## SIPA1L3 Signal-induced proliferation-associated 1-like protein 3, Homo sapiens (entries 1 to 199 of 398)

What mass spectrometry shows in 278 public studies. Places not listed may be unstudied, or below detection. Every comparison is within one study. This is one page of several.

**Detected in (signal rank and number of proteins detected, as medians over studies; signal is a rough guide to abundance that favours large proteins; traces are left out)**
• A549 cells (Homo sapiens with Simian adenovirus Y25 with Severe acute respiratory syndrome coronavirus 2) | rank 750 of 6400 (1 study)
• BT-20 cells | rank 910 of 8100 (1 study)
• renal proximal tubular epithelial cells | rank 940 of 7500 (1 study)
• renal proximal tubular epithelial cells (Homo sapiens with BK polyomavirus) | rank 960 of 7500 (1 study)
• Patu-T cells | rank 640 of 2800 (1 study)
• A549-ACE2 cells (Homo sapiens with Severe acute respiratory syndrome-related coronavirus) | rank 990 of 5700 (1 study)
• LM2 cells | rank 1100 of 7400 (1 study)
• mammary xenograft tumor (Homo sapiens with Mus musculus) | rank 1400 of 8100 (1 study)
• A549-ACE2 cells | rank 1200 of 6000 (2 studies, 1000 to 1400)
• A549-ACE2 cells (Homo sapiens with Severe acute respiratory syndrome coronavirus 2) | rank 1200 of 6000 (2 studies, 980 to 1400)
• mesenchymal stem cells | rank 1400 of 6900 (2 studies, 1300 to 1500)
• HT-1080 cells | rank 1600 of 8500 (2 studies, 1400 to 1800)
• A549-hACE2 cells (Homo sapiens with Severe acute respiratory syndrome coronavirus 2) | rank 1400 of 6700 (1 study)
• SW1990 cells | rank 1500 of 7000 (1 study)
• U-87 MG cells | rank 1500 of 7400 (1 study)
• A549-hACE2 cells | rank 1500 of 6700 (1 study)
• induced neurons | rank 1600 of 7800 (2 studies, 1500 to 1700)
• A549 cells (Homo sapiens with Influenza A virus) | rank 1600 of 7100 (4 studies, 890 to 2900)
• Caki-2 cells | rank 1100 of 3300 (1 study)
• bronchial epithelial cells | rank 1500 of 5500 (1 study)
• 1321N1 cells | rank 2100 of 11000 (1 study)
• A549 cells (Homo sapiens with Influenza B virus) | rank 1500 of 5300 (1 study)
• SU.86.86 cells | rank 1800 of 7900 (1 study)
• D283 Med cells | rank 2000 of 9600 (1 study)
• bronchial epithelial cells (Homo sapiens with Severe acute respiratory syndrome coronavirus 2) | rank 1500 of 5400 (1 study)
• bronchial epithelial cells (Homo sapiens with Severe acute respiratory syndrome-related coronavirus) | rank 1500 of 5400 (1 study)
• HT-29 cells | rank 1900 of 8300 (4 studies, 1500 to 2900)
• fibroblasts (Homo sapiens with Murine respirovirus) | rank 1800 of 7300 (1 study)
• OVCAR-8 cells | rank 1800 of 6600 (1 study)
• DKFZ-BT40 cells | rank 1700 of 5600 (1 study)
• ARPE-19 cells | rank 2100 of 8300 (1 study)
• A549 cells | rank 2000 of 6700 (22 studies, middle half 1400 to 3000)
• MDA-MB-468 cells | rank 2100 of 6700 (3 studies, 1900 to 2500)
• TT cells | rank 2300 of 8100 (1 study)
• N/TERT-1 keratinocytes | rank 2100 of 6900 (1 study)
• A549 cells (Homo sapiens with Severe acute respiratory syndrome coronavirus 2) | rank 1700 of 4500 (3 studies, 1700 to 2500)
• HCCLM3 cells | rank 2000 of 5800 (1 study)
• glioblastoma cells | rank 2400 of 8700 (2 studies, 1100 to 3800)
• RPE1 cells | rank 1900 of 5100 (2 studies, 1000 to 2700)
• bone marrow mesenchymal stem cells | rank 2200 of 7100 (1 study)
• DKFZ-BT66 cells | rank 2000 of 5700 (1 study)
• A549 cells (Homo sapiens with Human adenovirus C serotype 5) | rank 2000 of 5600 (1 study)
• SW620 cells | rank 2400 of 7900 (1 study)
• urothelial cells | rank 2300 of 7500 (1 study)
• pancreatic islets | rank 2000 of 5200 (2 studies, 1200 to 2800)
• SNU-C5 cells (Homo sapiens with Escherichia coli) | rank 2600 of 9100 (1 study)
• urothelial cells (Homo sapiens with BK polyomavirus) | rank 2400 of 7500 (1 study)
• NCI-H660 cells | rank 2700 of 9500 (1 study)
• kidney tubular epithelial cells | rank 2700 of 9200 (1 study)
• 1BR3-hTERT cells | rank 2400 of 7400 (1 study)
• HFFF-TERT fibroblasts (Homo sapiens with human cytomegalovirus) | rank 2200 of 5800 (1 study)
• MFM223 and MDA-MB-231 cells | rank 2400 of 6900 (1 study)
• prostate tumor orthograft (Homo sapiens with Mus musculus) | rank 1600 of 3100 (1 study)
• ovarian clear cell carcinoma cells | rank 2300 of 6100 (1 study)
• pancreatic neuroendocrine neoplasm | rank 2400 of 7000 (1 study)
• SNU-C5 cells | rank 2600 of 8000 (1 study)
• T24 cells | rank 2300 of 6100 (2 studies, 1200 to 3400)
• hTERT RPE-1 cells | rank 2500 of 7100 (3 studies, 890 to 3300)
• Panc 10.05 cells | rank 2200 of 5500 (1 study)
• RPTEC/TERT1 cells | rank 2000 of 4000 (1 study)
• anterior lens capsule | rank 2400 of 5500 (1 study)
• low-grade serous ovarian carcinoma cell lines | rank 2500 of 5500 (1 study)
• aortic smooth muscle cells | rank 2400 of 5300 (1 study)
• MCF7 cells | rank 3000 of 7800 (5 studies, 920 to 5100)
• AsPC-1 cells | rank 2100 of 4000 (1 study)
• SW480 cells | rank 3200 of 8500 (2 studies, 2100 to 4200)
• MDA-MB-231 cells | rank 2800 of 6400 (12 studies, middle half 2400 to 3600)
• SK-OV-3 cells | rank 2200 of 3900 (1 study)
• KM12 cells | rank 2900 of 6700 (1 study)
• BJ-5ta cells | rank 2900 of 6400 (1 study)
• LS180 cells | rank 3800 of 11000 (1 study)
• Hs 578T cells | rank 2700 of 5600 (2 studies, 2200 to 3300)
• TIG-3 cells | rank 3000 of 6700 (1 study)
• fibroblasts | rank 3200 of 7500 (2 studies, 1900 to 4500)
• luminal progenitor cells | rank 2800 of 5800 (1 study)
• Flp-In T-REx 293 cells | rank 3400 of 8300 (1 study)
• SKOV3-IP1 cells | rank 2900 of 6300 (1 study)
• H441 cells | rank 3300 of 7700 (2 studies, 2200 to 4300)
• LNCaP AI cells | rank 3100 of 6700 (1 study)
• embryonic stem cells | rank 3500 of 9000 (1 study)
• GAMG cells | rank 3200 of 7400 (1 study)
• LS1034 cells | rank 3300 of 7900 (1 study)
• VCaP cells | rank 3000 of 6300 (2 studies)
• iPSC-derived retinal pigment epithelium | rank 3300 of 7600 (1 study)
• gastric cancer cell lines | rank 3300 of 7500 (1 study)
• BT-474 cells | rank 3000 of 6100 (3 studies, 1700 to 3100)
• brain endothelial cells | rank 3500 of 8500 (1 study)
• low-grade serous ovarian cancer cells | rank 2200 of 3400 (1 study)
• MCF7 and T47D cells | rank 3300 of 7400 (1 study)
• SUM159PT cells | rank 3100 of 6400 (3 studies, 2800 to 3100)
• A-498 cells | rank 3300 of 7400 (1 study)
• colon cancer cells | rank 3000 of 6100 (1 study)
• MDA-MB-231-LM2 cells | rank 2900 of 5600 (1 study)
• SK-MEL-28 cells | rank 4100 of 11000 (1 study)
• prostate cancer organoids | rank 3300 of 7100 (1 study)
• pancreatic stroma | rank 2900 of 5300 (1 study)
• mesangial cells | rank 3300 of 6800 (1 study)
• HaCaT cells | rank 3800 of 9000 (2 studies, 2800 to 4800)
• osteosarcoma cells | rank 3400 of 7100 (1 study)
• giant cell tumor of bone cells | rank 3400 of 7000 (1 study)
• aortic endothelial cells | rank 3700 of 8600 (1 study)
• osteoblasts | rank 3400 of 7100 (1 study)
• SK-BR-3 cells | rank 3000 of 5700 (2 studies)
• OCI-Ly1 cells | rank 3600 of 7900 (1 study)
• Huh7 cells (Homo sapiens with SARS coronavirus) | rank 3300 of 6500 (1 study)
• HFFF-TERT fibroblasts (Homo sapiens with Vaccinia virus) | rank 3400 of 6900 (2 studies, 2800 to 4000)
• iPSC-derived astrocytes | rank 3000 of 5200 (1 study)
• Hep3B2.1-7 cells | rank 3300 of 6600 (1 study)
• Jurkat cells | rank 3800 of 8400 (2 studies, 2700 to 4800)
• HUVEC-CS cells | rank 3200 of 5900 (1 study)
• kidney endothelial cells | rank 3800 of 8500 (1 study)
• lung endothelial cells | rank 3800 of 8500 (1 study)
• HUVEC | rank 3900 of 8900 (2 studies, 3600 to 4200)
• KCNR cells | rank 3900 of 8700 (1 study)
• liver endothelial cells | rank 3900 of 8400 (1 study)
• HepG2 cells | rank 3800 of 8000 (6 studies, 2400 to 5300)
• Huh7 cells (Homo sapiens with MERS coronavirus) | rank 3500 of 6900 (1 study)
• SCaBER cells | rank 3200 of 5400 (1 study)
• foreskin fibroblasts | rank 3700 of 7200 (1 study)
• T47D cells | rank 3300 of 5600 (1 study)
• dermal fibroblasts | rank 3300 of 5800 (3 studies, 1900 to 5200)
• AGS cells | rank 3500 of 6400 (2 studies, 3400 to 3600)
• Huh7 cells | rank 3800 of 7600 (7 studies, 2300 to 5500)
• SH-SY5Y cells | rank 4100 of 8700 (5 studies, 3400 to 5600)
• cultured breast cell line | rank 3700 of 6900 (1 study)
• cardiac endothelial cells | rank 4100 of 8400 (1 study)
• blood outgrowth endothelial cells | rank 4100 of 8300 (1 study)
• Mast97 cells | rank 4200 of 8700 (1 study)
• MAST109 cells | rank 4200 of 8700 (1 study)
• iPSC-derived neural cells | rank 4100 of 8300 (1 study)
• PC-3 cells | rank 3800 of 7000 (4 studies, 2400 to 4800)
• DLD-1 cells | rank 4400 of 8900 (3 studies, 4200 to 5300)
• transplanted colon organoids | rank 3200 of 4700 (1 study)
• iPSC-derived cardiomyocytes | rank 4300 of 8500 (2 studies, 2600 to 5900)
• EBC-1 cells | rank 3900 of 7100 (1 study)
• Flp-In 293 cells | rank 4100 of 7700 (1 study)
• pancreas | rank 3700 of 6300 (2 studies, 3400 to 4000)
• HEK293T cells | rank 4300 of 8500 (5 studies, 2800 to 6700)
• Ishikawa cells | rank 3900 of 6800 (1 study)
• KBM-7 cells | rank 4100 of 7500 (1 study)
• T-REx-293 cells | rank 4100 of 7100 (2 studies, 3000 to 5100)
• skin fibroblasts | rank 4100 of 7300 (2 studies, 3900 to 4400)
• liver metastasis | rank 4000 of 7000 (1 study)
• iPSC-derived neurons | rank 4300 of 8100 (3 studies, 3400 to 5000)
• embryoid bodies | rank 4100 of 7200 (1 study)
• HEK293 cells | rank 4300 of 7800 (8 studies, middle half 4000 to 4500)
• bladder cancer cell lines | rank 3400 of 4900 (1 study)
• SNU-423 cells | rank 4000 of 6600 (1 study)
• colon goblet cells | rank 4000 of 6800 (1 study)
• cholangiocytes | rank 4300 of 7500 (1 study)
• RCC4 cells | rank 3900 of 6300 (1 study)
• iPSC-derived microglia | rank 4000 of 6500 (1 study)
• Calu-3 cells (Homo sapiens with Severe acute respiratory syndrome coronavirus 2) | rank 4300 of 7400 (3 studies, 2700 to 4900)
• PANC-1 cells | rank 4400 of 7800 (1 study)
• Huh7 cells (Homo sapiens with Severe acute respiratory syndrome coronavirus 2) | rank 4300 of 7600 (1 study)
• kidney tubulointerstitium | rank 4100 of 6800 (1 study)
• Caco-2 cells | rank 4000 of 6300 (2 studies, 3300 to 4700)
• LNCaP cells | rank 4500 of 7800 (2 studies, 3200 to 5800)
• Calu-3 cells | rank 4400 of 7400 (2 studies, 4000 to 4900)
• lung | rank 5100 of 9800 (2 studies, 4400 to 5800)
• endothelial colony forming cells | rank 4700 of 8300 (1 study)
• intestinal organoid monolayers (Homo sapiens with microbial community) | rank 4200 of 6300 (1 study)
• HEK293 Flp-In cells | rank 4800 of 8400 (1 study)
• colon organoids | rank 4500 of 7500 (1 study)
• HCT116 cells | rank 4800 of 8300 (6 studies, 3700 to 5300)
• Caco-2 cells (Homo sapiens with Severe acute respiratory syndrome coronavirus 2) | rank 4200 of 6300 (2 studies, 3600 to 4800)
• SK-MEL-147 cells | rank 4800 of 8000 (1 study)
• iPSC-derived endothelial cells | rank 4400 of 6700 (1 study)
• cerebral organoids | rank 4500 of 6900 (2 studies, 3900 to 5100)
• tumor | rank 4300 of 6200 (1 study)
• MIA PaCa-2 cells | rank 4500 of 6900 (4 studies, 580 to 5100)
• colorectal cancer organoids | rank 4300 of 6200 (1 study)
• iPSC-derived astrocytes (Homo sapiens with JC polyomavirus) | rank 4800 of 7600 (1 study)
• MCF10A cells | rank 4400 of 6300 (3 studies, 3200 to 4400)
• HAP1 cells | rank 4900 of 7600 (3 studies, 4100 to 5000)
• BLM cells | rank 4900 of 7700 (1 study)
• prefrontal cortex | rank 5200 of 8500 (1 study)
• glioma stem cells | rank 5200 of 8500 (2 studies, 4200 to 6200)
• colorectal tumor | rank 5100 of 8000 (2 studies, 3800 to 6300)
• induced pluripotent stem cells | rank 4900 of 7700 (4 studies, 4000 to 6600)
• 293T cells | rank 5000 of 7600 (1 study)
• 293T cells (Homo sapiens with Severe acute respiratory syndrome coronavirus 2) | rank 5000 of 7600 (1 study)
• iPSC-derived dopaminergic neurons | rank 5400 of 8800 (1 study)
• A375 cells | rank 5500 of 9000 (1 study)
• PSN1 cells | rank 5500 of 8900 (1 study)
• U937 cells | rank 4900 of 7300 (1 study)
• A431 cells | rank 5200 of 7900 (1 study)
• RKO cells | rank 5000 of 7400 (1 study)
• pancreatic cancer cells | rank 4900 of 7000 (2 studies, 4400 to 5400)
• SW1463 cells | rank 5600 of 8600 (1 study)
• pancreatic tumor | rank 5500 of 8200 (2 studies, 5200 to 5900)
• lentoid bodies | rank 5900 of 8700 (1 study)

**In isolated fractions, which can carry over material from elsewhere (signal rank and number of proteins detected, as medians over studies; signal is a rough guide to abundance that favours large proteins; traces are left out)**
• H1299 cells, nuclear inclusions | rank 360 of 3300 (1 study)
• Huh7 cells, nucleus | rank 680 of 4200 (1 study)
• iPSC-derived cardiac fibroblast matrix, decellularized extracellular matrix | rank 980 of 5700 (1 study)
• fibroblasts, nucleus (Homo sapiens with Murine respirovirus) | rank 1500 of 6600 (1 study)
• fibroblasts, nucleus | rank 1500 of 6600 (1 study)
• fibroblasts, organelles (Homo sapiens with Murine respirovirus) | rank 1500 of 6700 (1 study)
• fibroblasts, organelles | rank 1600 of 6700 (1 study)